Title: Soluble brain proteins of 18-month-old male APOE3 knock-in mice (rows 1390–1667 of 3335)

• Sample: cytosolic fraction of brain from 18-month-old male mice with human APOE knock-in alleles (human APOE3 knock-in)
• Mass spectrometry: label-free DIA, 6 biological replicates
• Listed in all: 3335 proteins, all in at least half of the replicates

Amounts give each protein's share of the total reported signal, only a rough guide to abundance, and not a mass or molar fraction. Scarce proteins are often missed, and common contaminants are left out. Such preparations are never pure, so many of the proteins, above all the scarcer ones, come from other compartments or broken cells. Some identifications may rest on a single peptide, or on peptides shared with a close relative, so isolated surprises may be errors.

• Pclo | 92 ppm, usual location: presynaptic active zone
• Serpina1d | 92 ppm, usual location: secreted
• Kpna3 | 92 ppm, usual location: cytoplasm and nucleus
• Cdv3 | 92 ppm, usual location: cytoplasm
• Prune1 | 92 ppm, usual location: cytoplasm and nucleus
• Fam120c | 92 ppm
• Myh9 | 92 ppm, usual location: cytoplasm and cytoskeleton
• Irgq | 92 ppm, usual location: lysosome and cytoplasmic vesicle
• Adissp | 92 ppm, usual location: secreted
• Gcn1 | 92 ppm, usual location: cytoplasm
• Ppp2r5b | 92 ppm, usual location: cytoplasm
• Gamt | 91 ppm, usual location: cell projection and microvillus
• Serpina3k | 91 ppm, usual location: secreted
• Vac14 | 91 ppm, usual location: endosome membrane and microsome membrane
• Slc25a11 | 91 ppm, usual location: mitochondrion
• Ppm1f | 91 ppm
• Copb2 | 91 ppm, usual location: cytoplasm and cytosol
• Pdap1 | 91 ppm
• Rab11fip5 | 91 ppm, usual location: cytoplasm and recycling endosome membrane
• Cul1 | 91 ppm
• Fhl1 | 91 ppm, usual location: cytoplasm and nucleus
• Pde2a | 91 ppm, usual location: cytoplasm and mitochondrion
• Akr1b7 | 91 ppm, usual location: cytoplasm
• Eno3 | 91 ppm, usual location: cytoplasm
• Vps52 | 90 ppm, usual location: Golgi and endosome membrane
• Atp5mg | 90 ppm, usual location: mitochondrion
• Txndc12 | 90 ppm, usual location: endoplasmic reticulum
• Prkcd | 90 ppm, usual location: cytoplasm and perinuclear region
• Sri | 90 ppm, usual location: cytoplasm and sarcoplasmic reticulum membrane
• Tardbp | 90 ppm, usual location: nucleus and cytoplasm
• Scp2 | 90 ppm, usual location: cytoplasm and peroxisome
• Nt5dc3 | 89 ppm
• Kcnab2 | 89 ppm, usual location: cytoplasm and membrane
• Pef1 | 89 ppm, usual location: cytoplasm and endoplasmic reticulum
• Nudt5 | 89 ppm, usual location: nucleus
• Mindy1 | 89 ppm
• Ago2 | 89 ppm, usual location: cytoplasm and p-body
• Wdr47 | 89 ppm, usual location: cytoplasm and cytoskeleton
• Map6d1 | 89 ppm, usual location: Golgi and cytoplasm
• Vps51 | 89 ppm, usual location: Golgi and recycling endosome
• Eif3f | 89 ppm, usual location: cytoplasm
• Denr | 89 ppm, usual location: cytoplasm
• Phactr1 | 89 ppm, usual location: cytoplasm and synapse
• C1qbp | 88 ppm, usual location: mitochondrion and nucleus
• Psmd6 | 88 ppm
• Ruvbl1 | 88 ppm, usual location: nucleus and nucleoplasm
• Mvp | 88 ppm, detected in 3 of 6, usual location: cytoplasm and nucleus
• Prnp | 88 ppm, usual location: cell membrane and Golgi
• Rraga | 88 ppm, usual location: cytoplasm and nucleus
• Gfap | 88 ppm, usual location: cytoplasm
• Copg1 | 88 ppm, usual location: cytoplasm and cytosol
• Rap1a | 88 ppm, detected in 4 of 6, usual location: cell membrane and cell junction
• Nqo1 | 88 ppm, usual location: cytoplasm and cytosol
• Vamp1 | 87 ppm, usual location: cytoplasmic vesicle and secretory vesicle
• Gmfb | 87 ppm
• Acan | 87 ppm, usual location: secreted and extracellular space
• Dlg3 | 87 ppm
• Gapdhs | 87 ppm, detected in 3 of 6, usual location: cytoplasm
• Slc32a1 | 87 ppm, usual location: cytoplasmic vesicle membrane and presynapse
• Hadhb | 87 ppm, usual location: mitochondrion and endoplasmic reticulum
• Ttc1 | 87 ppm
• Sgtb | 87 ppm
• Galk2 | 87 ppm
• Paip1 | 87 ppm, usual location: cytoplasm
• Ermn | 87 ppm, usual location: cytoplasm and cytoskeleton
• Rpl8 | 87 ppm, usual location: cytoplasm
• Agpat3 | 87 ppm, usual location: endoplasmic reticulum and nucleus
• Hdgf | 87 ppm, usual location: nucleus and cytoplasm
• Klc2 | 86 ppm, usual location: cytoplasm and cytoskeleton
• Ctnnd2 | 86 ppm, usual location: nucleus and cell junction
• Asl | 86 ppm
• Gpr158 | 86 ppm, usual location: cell membrane and postsynaptic cell membrane
• Tmem33 | 86 ppm, usual location: endoplasmic reticulum and melanosome
• Uchl5 | 86 ppm, usual location: cytoplasm and nucleus
• Dync1i2 | 86 ppm, usual location: cytoplasm and cytoskeleton
• Slc38a3 | 86 ppm, usual location: cell membrane and basolateral cell membrane
• Itpka | 86 ppm, usual location: cytoplasm and cytoskeleton
• Mmut | 86 ppm, usual location: mitochondrion and cytoplasm
• Fam98b | 86 ppm, usual location: nucleus and cytoplasm
• Naa15 | 86 ppm, usual location: cytoplasm and nucleus
• Exoc1 | 86 ppm, usual location: midbody and midbody ring
• Armt1 | 86 ppm
• Plcg1 | 85 ppm, usual location: cell projection and lamellipodium
• Ank1 | 85 ppm, usual location: cytoplasm and cytoskeleton
• Negr1 | 85 ppm, usual location: cell membrane
• Dpp3 | 85 ppm, usual location: cytoplasm and cytosol
• Hapln4 | 85 ppm, usual location: secreted and extracellular space
• Aqp4 | 85 ppm, usual location: cell membrane and basolateral cell membrane
• Rptor | 85 ppm, usual location: cytoplasm and lysosome
• Padi2 | 85 ppm, usual location: cytoplasm
• Septin2 | 85 ppm, usual location: cytoplasm and cytoskeleton
• Cox6b1 | 85 ppm, usual location: mitochondrion
• Aimp2 | 85 ppm, usual location: cytoplasm and cytosol
• Ppp1r9b | 84 ppm, usual location: cytoplasm and cytoskeleton
• Tagln | 84 ppm, usual location: cytoplasm
• Hp1bp3 | 84 ppm, usual location: nucleus and chromosome
• Ado | 84 ppm
• Nadk2 | 84 ppm, usual location: mitochondrion
• Ilf2 | 84 ppm, usual location: nucleus and nucleolus
• Tagln2 | 84 ppm
• Rnmt | 84 ppm, usual location: nucleus
• Ilf3 | 84 ppm, usual location: nucleus and nucleolus
• Bsg | 84 ppm, usual location: cell membrane and photoreceptor inner segment
• Arfgef2 | 84 ppm, usual location: cytoplasm and membrane
• Clic1 | 84 ppm, usual location: nucleus and cytoplasm
• Anp32e | 84 ppm, usual location: cytoplasm and nucleus
• Nln | 84 ppm, usual location: mitochondrion and cytoplasm
• Psme1 | 84 ppm
• Nras | 84 ppm, detected in 3 of 6, usual location: cell membrane and Golgi
• Ttll12 | 84 ppm, usual location: cytoplasm and midbody
• Rab8a | 83 ppm, usual location: cell membrane and Golgi
• Usp7 | 83 ppm, usual location: nucleus and cytoplasm
• Camk1 | 83 ppm, usual location: cytoplasm and nucleus
• Fgf1 | 83 ppm, usual location: secreted and cytoplasm
• Rps11 | 83 ppm, usual location: cytoplasm and nucleus
• Eif6 | 83 ppm, usual location: cytoplasm and nucleus
• Gspt1 | 83 ppm
• Slc25a12 | 83 ppm, usual location: mitochondrion
• Api5 | 83 ppm, usual location: nucleus and cytoplasm
• Sdhb | 83 ppm, usual location: mitochondrion
• Hnrnpll | 83 ppm
• Clvs1 | 83 ppm, usual location: Golgi and early endosome membrane
• Coro7 | 83 ppm, usual location: Golgi and cytoplasmic vesicle
• Mink1 | 82 ppm, usual location: cytoplasm and postsynaptic density
• Cryl1 | 82 ppm, usual location: cytoplasm
• Abce1 | 82 ppm, usual location: cytoplasm and mitochondrion
• Zc2hc1a | 82 ppm
• Pdia4 | 82 ppm, usual location: endoplasmic reticulum and melanosome
• Th | 82 ppm, usual location: cytoplasm and perinuclear region
• Eif4g3 | 82 ppm
• Acadvl | 82 ppm, usual location: mitochondrion
• Kcnma1 | 82 ppm, detected in 3 of 6, usual location: cell membrane
• Tigar | 82 ppm, usual location: cytoplasm and nucleus
• Abcd3 | 82 ppm, usual location: peroxisome
• Prkce | 82 ppm, usual location: cytoplasm and cytoskeleton
• Cyb5a | 82 ppm, usual location: endoplasmic reticulum and microsome membrane
• Impdh2 | 82 ppm, usual location: cytoplasm and nucleus
• Srgap2 | 82 ppm, usual location: cell membrane and cell projection
• Man2c1 | 82 ppm, usual location: cytoplasm
• Pycr3 | 81 ppm, usual location: cytoplasm
• Prkca | 81 ppm, usual location: cytoplasm and cell membrane
• Atp2a1 | 81 ppm, usual location: endoplasmic reticulum and sarcoplasmic reticulum membrane
• Src | 81 ppm, usual location: cell membrane and mitochondrion
• Rgs14 | 81 ppm, detected in 3 of 6, usual location: nucleus and pml body
• Chmp7 | 81 ppm, usual location: cytoplasm and nucleus
• Hnrnpul2 | 81 ppm, usual location: nucleus
• Thumpd1 | 81 ppm
• Lhpp | 81 ppm, usual location: cytoplasm and nucleus
• Kras | 81 ppm, detected in 3 of 6, usual location: cell membrane and endomembrane system
• Pnpo | 80 ppm
• Nudcd2 | 80 ppm, usual location: chromosome and centromere
• Alg2 | 80 ppm, usual location: endoplasmic reticulum
• Trap1 | 80 ppm, usual location: mitochondrion
• Rps27 | 80 ppm, usual location: cytoplasm and nucleus
• Cdc37 | 80 ppm, detected in 5 of 6, usual location: cytoplasm
• Wipf3 | 80 ppm, usual location: cytoplasm
• Smyd5 | 80 ppm, usual location: cytoplasm
• Hebp1 | 79 ppm, usual location: cytoplasm
• Urod | 79 ppm, usual location: cytoplasm and cytosol
• Lcp1 | 79 ppm, usual location: cytoplasm and cytoskeleton
• Rps5 | 79 ppm, usual location: cytoplasm and nucleus
• Drap1 | 79 ppm, usual location: nucleus
• Fbxo22 | 79 ppm, usual location: cytoplasm and myofibril
• Nova2 | 79 ppm, usual location: nucleus
• Isoc2a | 79 ppm, usual location: cytoplasm and nucleus
• Sec22b | 79 ppm, usual location: endoplasmic reticulum and Golgi
• Psmb8 | 79 ppm, detected in 5 of 6, usual location: cytoplasm and nucleus
• Ehd1 | 79 ppm, usual location: recycling endosome membrane and early endosome membrane
• Larp1 | 79 ppm, usual location: cytoplasm and cytoplasmic granule
• Pcbp3 | 79 ppm, usual location: cytoplasm
• Agfg2 | 79 ppm
• Pak2 | 78 ppm, usual location: cytoplasm and nucleus
• Prrt2 | 78 ppm, usual location: cell membrane and presynaptic cell membrane
• Flot2 | 78 ppm, usual location: cell membrane and membrane
• Mlf2 | 78 ppm, usual location: cytoplasm and nucleus
• Tbc1d24 | 78 ppm, usual location: cell membrane and cytoplasm
• Llgl1 | 78 ppm, usual location: early endosome membrane and Golgi
• Cttnbp2 | 78 ppm, usual location: cytoplasm and cell cortex
• Arfgef3 | 78 ppm, usual location: cytoplasmic vesicle and secretory vesicle
• Shroom2 | 78 ppm, usual location: apical cell membrane and cell junction
• Cdh13 | 78 ppm, usual location: cell membrane and cytoplasm
• Lrpap1 | 78 ppm, usual location: rough endoplasmic reticulum lumen and endoplasmic reticulum
• Idi1 | 78 ppm, usual location: peroxisome
• Enpp6 | 78 ppm, usual location: cell membrane
• Atad3a | 78 ppm, usual location: mitochondrion
• Arhgef2 | 77 ppm, usual location: cytoplasm and cytoskeleton
• Tmem30a | 77 ppm, usual location: membrane and cell membrane
• Aldh4a1 | 77 ppm, usual location: mitochondrion
• Mgst3 | 77 ppm, usual location: mitochondrion
• Tktl2 | 77 ppm, detected in 3 of 6
• Ndufv2 | 77 ppm, detected in 5 of 6, usual location: mitochondrion
• Cdh2 | 77 ppm, usual location: cell membrane and sarcolemma
• Ephx2 | 77 ppm, usual location: cytoplasm and peroxisome
• Cdc42ep4 | 77 ppm, usual location: endomembrane system and cytoplasm
• Txndc5 | 77 ppm, usual location: endoplasmic reticulum
• Eea1 | 77 ppm, usual location: cytoplasm and early endosome membrane
• Gdap1l1 | 77 ppm
• Coasy | 77 ppm, usual location: cytoplasm and mitochondrion
• Pfdn2 | 77 ppm, usual location: nucleus and cytoplasm
• Stam | 77 ppm, usual location: cytoplasm and early endosome membrane
• Selenoo | 77 ppm, detected in 3 of 6, usual location: mitochondrion
• Pcnp | 76 ppm, usual location: nucleus
• Cygb | 76 ppm, usual location: cytoplasm and nucleus
• Cpne5 | 76 ppm, usual location: perikaryon and cell projection
• Ndufs1 | 76 ppm, usual location: mitochondrion
• Gga1 | 76 ppm, usual location: Golgi and endosome membrane
• Rnf14 | 76 ppm, usual location: cytoplasm and nucleus
• Atat1 | 76 ppm, usual location: cytoplasm and membrane
• Wdr11 | 76 ppm, usual location: cytoplasm and cytoskeleton
• Rnf214 | 76 ppm
• Osbpl8 | 76 ppm, usual location: endoplasmic reticulum and nucleus
• Sh3kbp1 | 76 ppm, usual location: cytoplasm and cytoskeleton
• Eif3h | 76 ppm, usual location: cytoplasm
• Atg3 | 76 ppm, usual location: cytoplasm
• Syngap1 | 76 ppm, usual location: membrane and synapse
• Sel1l | 76 ppm, usual location: endoplasmic reticulum
• Hint2 | 76 ppm, usual location: mitochondrion
• Samhd1 | 76 ppm, usual location: nucleus and chromosome
• Tecpr1 | 76 ppm, usual location: cytoplasmic vesicle and autophagosome membrane
• Myef2 | 76 ppm, usual location: nucleus
• Sort1 | 75 ppm, usual location: Golgi and endosome membrane
• Txndc9 | 75 ppm, usual location: cytoplasm and nucleus
• Strn | 75 ppm, usual location: cytoplasm and membrane
• Arl1 | 75 ppm, usual location: Golgi and membrane
• Pacsin2 | 75 ppm, usual location: cytoplasm and cytoskeleton
• Nfu1 | 75 ppm, usual location: mitochondrion and cytoplasm
• Ubxn6 | 75 ppm, usual location: cytoplasm and cytosol
• Fnta | 75 ppm
• Tpm4 | 75 ppm, usual location: cytoplasm and cytoskeleton
• Scrn3 | 75 ppm
• Xpo7 | 75 ppm, usual location: cytoplasm and nucleus
• Stxbp5 | 75 ppm, usual location: cytoplasm and cell membrane
• Hip1r | 75 ppm, usual location: cytoplasm and perinuclear region
• Iqsec1 | 75 ppm, usual location: cytoplasm and nucleus
• Ndufa10 | 75 ppm, usual location: mitochondrion
• Pmm1 | 75 ppm, usual location: cytoplasm
• Nit2 | 74 ppm, usual location: cytoplasm
• Tmed9 | 74 ppm, usual location: endoplasmic reticulum and Golgi
• Rab35 | 74 ppm, usual location: cell membrane and membrane
• Tsnax | 74 ppm, usual location: cytoplasm and perinuclear region
• Eif3l | 74 ppm, usual location: cytoplasm
• Mapk8ip3 | 74 ppm, usual location: cytoplasm and Golgi
• Ngef | 74 ppm, usual location: cytoplasm and membrane
• Rab8b | 74 ppm, usual location: cell membrane and cytoplasmic vesicle
• Ggt7 | 74 ppm, usual location: membrane
• Mtap | 74 ppm, usual location: cytoplasm and nucleus
• Cnpy2 | 74 ppm, usual location: endoplasmic reticulum
• H1-3 | 74 ppm, detected in 3 of 6, usual location: nucleus and chromosome
• Pdcd10 | 74 ppm, usual location: cytoplasm and Golgi
• Gmds | 74 ppm
• Praf2 | 74 ppm, usual location: endosome membrane
• Ahcyl2 | 74 ppm, usual location: cytoplasm and microsome
• Gdpgp1 | 74 ppm, usual location: cytoplasm
• Ttl | 73 ppm
• Sae1 | 73 ppm, usual location: nucleus
• Nos1 | 73 ppm, usual location: cell membrane and sarcolemma
• Gabrg2 | 73 ppm, usual location: postsynaptic cell membrane and cell membrane
• Nucb1 | 73 ppm, usual location: Golgi and cytoplasm
• Cox4i1 | 73 ppm, usual location: mitochondrion
• Dlg4 | 73 ppm, usual location: cell membrane and postsynaptic density
• Wipi2 | 73 ppm, usual location: preautophagosomal structure membrane
• Mvk | 73 ppm, usual location: cytoplasm and peroxisome
• Tomm34 | 73 ppm, usual location: cytoplasm and mitochondrion
• Lamtor5 | 73 ppm, usual location: lysosome and cytoplasm
• Dgkz | 73 ppm, usual location: nucleus and cytoplasm
• Hectd3 | 73 ppm, usual location: cytoplasm and perinuclear region
• Ndufa4 | 73 ppm, usual location: mitochondrion
• Rps21 | 73 ppm, usual location: cytoplasm and cytosol
• Hsd17b8 | 73 ppm, usual location: mitochondrion
• Acta1 | 73 ppm, detected in 4 of 6, usual location: cytoplasm and cytoskeleton
• Lamtor1 | 73 ppm, usual location: lysosome and late endosome membrane
• Hlcs | 73 ppm, usual location: cytoplasm and mitochondrion
• Gorasp2 | 73 ppm, usual location: Golgi and endoplasmic reticulum
• Prpsap1 | 72 ppm
• Ube2d1 | 72 ppm, usual location: cytoplasm
• Sh2b1 | 72 ppm, usual location: cytoplasm and membrane
• Uqcrc1 | 72 ppm, usual location: mitochondrion
• Gak | 72 ppm, usual location: cytoplasm and perinuclear region